Inositol oxygenase (Dmel\CG6910) in Drosophila melanogaster

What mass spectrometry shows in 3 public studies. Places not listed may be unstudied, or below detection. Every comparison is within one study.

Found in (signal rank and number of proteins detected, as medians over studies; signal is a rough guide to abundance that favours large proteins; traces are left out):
  head [no. 2800 of 5800 (2 studies, 2600 to 2900)]

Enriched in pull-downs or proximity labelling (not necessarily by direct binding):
  cytosolic V5-TurboID vs lacZ without TurboID, in NeutrAvidin pull-downs of biotinylated proteins from fat body of Drosophila melanogaster larvae 0 h after wing imaginal disc ablation: 7.8× (n=3)
  cytosolic V5-TurboID vs lacZ without TurboID, in NeutrAvidin pull-downs of biotinylated proteins from fat body of non-ablated Drosophila melanogaster larvae, sampled at the 0 h time point: 15× (n=3)